## APOC4-APOC2 – Apolipoprotein C-II, Homo sapiens [K7ER74]

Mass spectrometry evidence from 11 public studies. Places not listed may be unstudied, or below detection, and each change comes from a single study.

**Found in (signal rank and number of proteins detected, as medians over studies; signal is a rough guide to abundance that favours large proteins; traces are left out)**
• mural thrombus	rank 72 of 1700 (1 study)
• breast	rank 730 of 7300 (1 study)
• mitral valve	rank 440 of 1900 (2 studies, 420 to 460)
• infrarenal aorta	rank 750 of 2300 (1 study)
• uterine fluid	rank 1100 of 2400 (1 study)
• craniopharyngioma	rank 2800 of 5300 (1 study)

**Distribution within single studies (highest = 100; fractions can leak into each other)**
• stratum corneum 100, dermis 5, subcutis 4, epidermis 1
• white adipose tissue 100, stromal vascular fraction 56, adipocytes 17

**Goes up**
• human Ff-I01 iPSCs differentiated into hepatocyte-like cells in 2D culture | day 17 of differentiation vs day 0 iPSCs | 11-fold (n=2)
• human Ff-I01 iPSCs differentiated into hepatocyte-like cells in 2D culture | day 21 of differentiation vs day 0 iPSCs | 10-fold (n=3)

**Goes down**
• low molecular weight protein fraction of human serum | gastric carcinoma after surgery vs healthy controls | 1.5-fold (n=13)
• surgically resected breast tissue from patients with triple-negative breast cancer | triple-negative breast tumor vs matched adjacent non-tumor tissue | 4-fold (n=9)
• human Ff-I01 iPSCs differentiated into hepatocyte-like cells in 2D culture | day 7 of differentiation vs day 0 iPSCs | 2.5-fold (n=3)
• human Ff-I01 iPSCs differentiated into hepatocyte-like cells in 2D culture | day 9 of differentiation vs day 0 iPSCs | 1.8-fold (n=3)
• human Ff-I01 iPSCs differentiated into hepatocyte-like cells in 2D culture | day 11 of differentiation vs day 0 iPSCs | 2.1-fold (n=3)

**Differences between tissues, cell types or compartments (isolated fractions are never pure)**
• Homo sapiens | primary adipocytes vs stromal vascular fraction | 2.6-fold lower (n=7)
• Homo sapiens | subacromial bursa vs supraspinatus tendon | 2-fold lower (n=7)
• Homo sapiens | whole adipose tissue vs stromal vascular fraction | 1.9-fold higher (n=7)